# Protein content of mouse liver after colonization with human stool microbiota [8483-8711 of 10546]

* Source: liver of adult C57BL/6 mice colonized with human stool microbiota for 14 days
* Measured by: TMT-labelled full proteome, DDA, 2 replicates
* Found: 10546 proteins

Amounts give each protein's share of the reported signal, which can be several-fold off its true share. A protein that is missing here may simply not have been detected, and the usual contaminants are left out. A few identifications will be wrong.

* Dennd2a – DENN domain-containing protein 2A	2.3 ppm
* Hapln3 – Hyaluronan and proteoglycan link protein 3	2.3 ppm
* Ugt2b37 – UDP-glucuronosyltransferase	2.3 ppm
* Brd3os – Bromodomain-containing 3, opposite strand	2.3 ppm
* P01843 – Ig lambda-1 chain C region	2.3 ppm
* Otulinl – Inactive ubiquitin thioesterase OTULINL	2.3 ppm
* Iqce – IQ domain-containing protein E	2.3 ppm
* Fat4 – Protocadherin Fat 4	2.3 ppm
* Tmem129 – E3 ubiquitin-protein ligase TM129	2.3 ppm
* Btbd9 – BTB/POZ domain-containing protein 9	2.3 ppm
* B9d1 – B9 domain-containing protein 1	2.3 ppm
* Herc6 – E3 ISG15--protein ligase Herc6	2.3 ppm
* Sftpb – Pulmonary surfactant-associated protein B	2.2 ppm
* Tgfbr1 – TGF-beta receptor type-1	2.2 ppm
* Shld2 – Shieldin complex subunit 2	2.2 ppm
* Pigu – GPI-anchor transamidase component PIGU	2.2 ppm
* Gtpbp2 – GTP-binding protein 2	2.2 ppm
* Pcdhgb1 – Protocadherin gamma B1	2.2 ppm
* Kcnc2 – Voltage-gated potassium channel KCNC2	2.2 ppm
* Nol12 – Nucleolar protein 12	2.2 ppm
* Erich5 – Glutamate-rich protein 5	2.2 ppm
* Prkcq – Protein kinase C theta type	2.2 ppm
* Q9D9C7 – Uncharacterized protein C3orf62 homolog	2.2 ppm
* Pwwp2a – PWWP domain-containing protein 2A	2.2 ppm
* Rnaseh1 – Ribonuclease H1	2.2 ppm
* Itpkc – Inositol-trisphosphate 3-kinase C	2.2 ppm
* Camkmt – Calmodulin-lysine N-methyltransferase	2.2 ppm
* Trim26 – Tripartite motif-containing protein 26	2.2 ppm
* H2-DMb1 – Class II histocompatibility antigen, M beta 1 chain	2.2 ppm
* Rwdd2a – RWD domain-containing protein 2A	2.2 ppm
* Sec31b – Protein transport protein Sec31B	2.2 ppm
* Sphk1 – Sphingosine kinase 1	2.2 ppm
* Trim7 – E3 ubiquitin-protein ligase TRIM7	2.2 ppm
* Igkv4-58 – Immunoglobulin kappa variable 4-58	2.2 ppm
* Pop4 – Ribonuclease P protein subunit p29	2.2 ppm
* Msrb3 – Methionine-R-sulfoxide reductase B3, mitochondrial	2.2 ppm
* Mthfsd – Methenyltetrahydrofolate synthase domain-containing protein	2.2 ppm
* E2f4 – Transcription factor E2F4	2.2 ppm
* Rassf3 – Ras association domain-containing protein 3	2.2 ppm
* Capn15 – Calpain-15	2.2 ppm
* Tyro3 – Tyrosine-protein kinase receptor TYRO3	2.2 ppm
* Zcchc2 – Zinc finger CCHC domain-containing protein 2	2.2 ppm
* Uty – Histone demethylase UTY	2.2 ppm
* Hirip3 – HIRA-interacting protein 3	2.2 ppm
* Tnnt3 – Troponin T, fast skeletal muscle	2.2 ppm
* Clstn2 – Calsyntenin-2	2.2 ppm
* Lrfn5 – Leucine-rich repeat and fibronectin type-III domain-containing protein 5	2.2 ppm
* Cst6 – Cystatin E/M	2.2 ppm
* Polr1h – DNA-directed RNA polymerase I subunit RPA12	2.2 ppm
* Uhmk1 – Serine/threonine-protein kinase Kist	2.2 ppm
* Tbx2 – T-box transcription factor TBX2	2.2 ppm
* Malt1 – Mucosa-associated lymphoid tissue lymphoma translocation protein 1 homolog	2.2 ppm
* Piezo1 – Piezo-type mechanosensitive ion channel component 1	2.2 ppm
* Soat1 – Sterol O-acyltransferase 1	2.2 ppm
* Sox10 – Transcription factor SOX-10	2.2 ppm
* Ubn2 – Ubinuclein-2	2.2 ppm
* Rbmx2 – RNA-binding motif protein, X-linked 2	2.2 ppm
* Noct – Nocturnin	2.2 ppm
* Smarcd3 – SWI/SNF-related matrix-associated actin-dependent regulator of chromatin subfamily D member 3	2.2 ppm
* Cby1 – Protein chibby homolog 1	2.2 ppm
* Zscan18 – Zinc finger and SCAN domain-containing 18	2.2 ppm
* Tcaf1 – TRPM8 channel-associated factor 1	2.2 ppm
* Rnpc3 – RNA-binding region-containing protein 3	2.2 ppm
* Apoc4 – Apolipoprotein C-IV	2.2 ppm
* St18 – Suppression of tumorigenicity 18 protein	2.2 ppm
* Neto1 – Neuropilin and tolloid-like protein 1	2.2 ppm
* Pigw – Glucosaminyl-phosphatidylinositol-acyltransferase PIGW	2.2 ppm
* Sirt7 – NAD-dependent protein deacetylase sirtuin-7	2.2 ppm
* Grk5 – G protein-coupled receptor kinase 5	2.2 ppm
* Gng10 – Guanine nucleotide-binding protein G(I)/G(S)/G(O) subunit gamma-10	2.2 ppm
* Dcaf10 – DDB1- and CUL4-associated factor 10	2.2 ppm
* Kcnh1 – Voltage-gated delayed rectifier potassium channel KCNH1	2.2 ppm
* Alk – ALK tyrosine kinase receptor	2.2 ppm
* Glcci1 – Glucocorticoid-induced transcript 1 protein	2.2 ppm
* Cyth4 – Cytohesin-4	2.2 ppm
* Npas1 – Neuronal PAS domain-containing protein 1	2.2 ppm
* Fbxo45 – F-box/SPRY domain-containing protein 1	2.2 ppm
* Nlrp6 – NACHT, LRR and PYD domains-containing protein 6	2.2 ppm
* Aggf1 – Angiogenic factor with G patch and FHA domains 1	2.2 ppm
* Pcyt1b – Choline-phosphate cytidylyltransferase B	2.2 ppm
* Ptges – Prostaglandin E synthase	2.2 ppm
* Pcdhga3 – Protocadherin gamma A3	2.2 ppm
* Scn7a – Sodium channel protein type 7 subunit alpha	2.2 ppm
* Klhl20 – Kelch-like protein 20	2.2 ppm
* Frem2 – FRAS1-related extracellular matrix protein 2	2.2 ppm
* Gzmf – Granzyme F	2.2 ppm
* Slc19a3 – Thiamine transporter 2	2.2 ppm
* Kcnq5 – Potassium voltage-gated channel subfamily KQT member 5	2.2 ppm
* Ccdc102a – Coiled-coil domain-containing protein 102A	2.2 ppm
* Bcl11a – BCL11 transcription factor A	2.2 ppm
* Tia1 – Cytotoxic granule associated RNA binding protein TIA1	2.2 ppm
* Mical2 – [F-actin]-monooxygenase MICAL2	2.2 ppm
* Cibar1 – CBY1-interacting BAR domain-containing protein 1	2.2 ppm
* Derl3 – Derlin-3	2.2 ppm
* Lto1 – Protein LTO1 homolog	2.1 ppm
* Ces1a – Carboxylic ester hydrolase	2.1 ppm
* Syt4 – Synaptotagmin-4	2.1 ppm
* Exoc3l4 – Exocyst complex component 3-like protein 4	2.1 ppm
* Slc25a37 – Mitoferrin-1	2.1 ppm
* Kdr – Vascular endothelial growth factor receptor 2	2.1 ppm
* Dhx34 – Probable ATP-dependent RNA helicase DHX34	2.1 ppm
* Sema5a – Semaphorin-5A	2.1 ppm
* Slc16a3 – Monocarboxylate transporter 4	2.1 ppm
* Nsd2 – Histone-lysine N-methyltransferase NSD2	2.1 ppm
* Lgr4 – Leucine-rich repeat-containing G-protein coupled receptor 4	2.1 ppm
* Spata6 – Spermatogenesis-associated protein 6	2.1 ppm
* Pcdh8 – Protocadherin-8	2.1 ppm
* Mapk8ip2 – C-Jun-amino-terminal kinase-interacting protein 2	2.1 ppm
* Fsaf1 – 40S small subunit processome assembly factor 1	2.1 ppm
* Slitrk4 – SLIT and NTRK-like protein 4	2.1 ppm
* Aebp1 – Adipocyte enhancer-binding protein 1	2.1 ppm
* Tbc1d14 – TBC1 domain family member 14	2.1 ppm
* Nudt1 – Oxidized purine nucleoside triphosphate hydrolase	2.1 ppm
* Bicc1 – Protein bicaudal C homolog 1	2.1 ppm
* Znf280c – Zinc finger protein 280C	2.1 ppm
* Tbc1d2 – TBC1 domain family member 2A	2.1 ppm
* Cep41 – Centrosomal protein of 41 kDa	2.1 ppm
* Snip1 – Smad nuclear-interacting protein 1	2.1 ppm
* Hmx3 – Homeobox protein HMX3	2.1 ppm
* Dnal4 – Dynein axonemal light chain 4	2.1 ppm
* Slc26a11 – Sodium-independent sulfate anion transporter	2.1 ppm
* Flvcr1 – Choline/ethanolamine transporter FLVCR1	2.1 ppm
* Tec – Tyrosine-protein kinase Tec	2.1 ppm
* Igfbp3 – Insulin-like growth factor-binding protein 3	2.1 ppm
* Dner – Delta and Notch-like epidermal growth factor-related receptor	2.1 ppm
* Btbd7 – BTB/POZ domain-containing protein 7	2.1 ppm
* Slc28a1 – Sodium/nucleoside cotransporter 1	2.1 ppm
* Tmem134 – Transmembrane protein 134	2.1 ppm
* Gm5431 – Predicted gene 5431	2.1 ppm
* Reep4 – Receptor expression-enhancing protein 4	2.1 ppm
* Ighv14-2 – Immunoglobulin heavy variable 14-2	2.1 ppm
* Airim – AFG2-interacting ribosome maturation factor	2.1 ppm
* Zfp777 – Zinc finger protein 777	2.1 ppm
* Tatdn3 – Putative deoxyribonuclease TATDN3	2.1 ppm
* Slc2a8 – Solute carrier family 2, facilitated glucose transporter member 8	2.1 ppm
* Btbd1 – BTB/POZ domain-containing protein 1	2.1 ppm
* Slc25a30 – Kidney mitochondrial carrier protein 1	2.1 ppm
* Leng1 – Leukocyte receptor cluster member 1 homolog	2.1 ppm
* Tepsin – AP-4 complex accessory subunit Tepsin	2.1 ppm
* Prx – Periaxin	2.1 ppm
* Zbtb21 – Zinc finger and BTB domain-containing 21	2.1 ppm
* Ldb1 – LIM domain-binding protein 1	2.1 ppm
* Nedd9 – Enhancer of filamentation 1	2.1 ppm
* Recql5 – ATP-dependent DNA helicase Q5	2.1 ppm
* Asic1 – Acid-sensing ion channel 1	2.1 ppm
* Klhl26 – Kelch-like protein 26	2.1 ppm
* Slc22a3 – Solute carrier family 22 member 3	2.1 ppm
* Mgat5 – Alpha-1,6-mannosylglycoprotein 6-beta-N-acetylglucosaminyltransferase A	2.1 ppm
* Chd7 – Chromodomain-helicase-DNA-binding protein 7	2.1 ppm
* Tgfbr3 – Transforming growth factor beta receptor type 3	2.1 ppm
* Slc22a19 – Solute carrier family 22 member 19	2.1 ppm
* Arhgap30 – Rho GTPase-activating protein 30	2.1 ppm
* Herpud2 – Homocysteine-responsive endoplasmic reticulum-resident ubiquitin-like domain member 2 protein	2.1 ppm
* Tmem72 – Transmembrane protein 72	2.1 ppm
* Sec61a2 – Protein transport protein Sec61 subunit alpha isoform 2	2.1 ppm
* Tspan15 – Tetraspanin-15	2.1 ppm
* Txndc16 – Thioredoxin domain-containing protein 16	2.1 ppm
* Fpgt – Fucose-1-phosphate guanylyltransferase	2.1 ppm
* Cyp2j13 – Cytochrome P450, family 2, subfamily j, polypeptide 13	2.1 ppm
* Mgl2 – Macrophage galactose N-acetyl-galactosamine specific lectin 2 isoform i	2.1 ppm
* Ebag9 – Receptor-binding cancer antigen expressed on SiSo cells	2.1 ppm
* Tada3 – Transcriptional adapter 3	2.1 ppm
* Sfxn4 – Sideroflexin-4	2.1 ppm
* Ptrh1 – Probable peptidyl-tRNA hydrolase	2.1 ppm
* Dnajc17 – DnaJ homolog subfamily C member 17	2.1 ppm
* Mettl9 – Protein-L-histidine N-pros-methyltransferase	2.1 ppm
* Wdsub1 – WD repeat, SAM and U-box domain-containing protein 1	2.1 ppm
* Ntng2 – Netrin-G2	2 ppm
* Hemk1 – MTRF1L release factor glutamine methyltransferase	2 ppm
* Sgcb – Beta-sarcoglycan	2 ppm
* Rnf146 – E3 ubiquitin-protein ligase RNF146	2 ppm
* Gprc5a – Retinoic acid-induced protein 3	2 ppm
* Tcp11l2 – T-complex protein 11-like protein 2	2 ppm
* Ugcg – Ceramide glucosyltransferase	2 ppm
* Cabp1 – Calcium-binding protein 1	2 ppm
* P01644 – Ig kappa chain V-V region HP R16.7	2 ppm
* Mthfd2l – Bifunctional methylenetetrahydrofolate dehydrogenase/cyclohydrolase 2, mitochondrial	2 ppm
* Yju2 – Splicing factor YJU2	2 ppm
* Asphd2 – Aspartate beta-hydroxylase domain-containing protein 2	2 ppm
* Rhbdd2 – Rhomboid domain-containing protein 2	2 ppm
* Fam117b – Protein FAM117B	2 ppm
* Csmd3 – CUB and sushi domain-containing protein 3	2 ppm
* Dusp10 – Dual specificity protein phosphatase 10	2 ppm
* Trappc6a – Trafficking protein particle complex subunit 6A	2 ppm
* Nat8f4 – N-acetyltransferase 8 (GCN5-related) family member 4	2 ppm
* Sesn2 – Sestrin-2	2 ppm
* Kctd13 – BTB/POZ domain-containing adapter for CUL3-mediated RhoA degradation protein 1	2 ppm
* Rusc1 – AP-4 complex accessory subunit RUSC1	2 ppm
* Tmem106a – Transmembrane protein 106A	2 ppm
* Alg6 – Dolichyl pyrophosphate Man9GlcNAc2 alpha-1,3-glucosyltransferase	2 ppm
* Tmem175 – Endosomal/lysosomal proton channel TMEM175	2 ppm
* Mgat4b – Alpha-1,3-mannosyl-glycoprotein 4-beta-N-acetylglucosaminyltransferase B	2 ppm
* Tmem240 – Transmembrane protein 240	2 ppm
* Arhgap20 – Rho GTPase-activating protein 20	2 ppm
* P2rx7 – P2X purinoceptor 7	2 ppm
* Cdh6 – Cadherin-6	2 ppm
* Mcts2 – Malignant T-cell-amplified sequence 2	2 ppm
* Ogg1 – N-glycosylase/DNA lyase	2 ppm
* Lrtm2 – Leucine-rich repeat and transmembrane domain-containing protein 2	2 ppm
* Lipo3 – Lipase	2 ppm
* Chlsn – Cholesin	2 ppm
* Tifa – TRAF-interacting protein with FHA domain-containing protein A	2 ppm
* Sema4f – Semaphorin-4F	2 ppm
* Ttc14 – Tetratricopeptide repeat protein 14	2 ppm
* Traf3ip1 – TRAF3-interacting protein 1	2 ppm
* Znf574 – Zinc finger protein 574	2 ppm
* Elf2 – ETS-related transcription factor Elf-2	2 ppm
* Dck – Deoxycytidine kinase	2 ppm
* Ppp1r3f – Protein phosphatase 1 regulatory subunit 3F	2 ppm
* Eif4ebp1 – Eukaryotic translation initiation factor 4E-binding protein 1	2 ppm
* Fbxo11 – F-box only protein 11	2 ppm
* Aagab – Alpha- and gamma-adaptin-binding protein p34	2 ppm
* Nhej1 – Non-homologous end-joining factor 1	2 ppm
* Gm11437 – Uncharacterized protein C17orf78 homolog	2 ppm
* Cep68 – Centrosomal protein of 68 kDa	2 ppm
* Zc3h8 – Zinc finger CCCH domain-containing protein 8	2 ppm
* Ripor2 – Rho family-interacting cell polarization regulator 2	2 ppm
* Ralgps1 – Ras-specific guanine nucleotide-releasing factor RalGPS1	2 ppm
* Marchf6 – E3 ubiquitin-protein ligase MARCHF6	2 ppm
* F830016B08Rik – Interferon-gamma-inducible GTPase Ifgga4 protein	2 ppm
* Cox18 – Cytochrome c oxidase assembly protein COX18, mitochondrial	2 ppm
* Sytl5 – Synaptotagmin-like protein 5	2 ppm
* Mfsd4a – Major facilitator superfamily domain-containing protein 4A	2 ppm
* Arrdc1 – Arrestin domain-containing protein 1	2 ppm
* C1ql3 – Complement C1q-like protein 3	2 ppm
* Kcna3 – Potassium voltage-gated channel subfamily A member 3	2 ppm
* Folr1 – Folate receptor alpha	2 ppm
* Ccdc117 – Coiled-coil domain-containing protein 117	2 ppm
* Pcdhga10 – Protocadherin gamma A10	2 ppm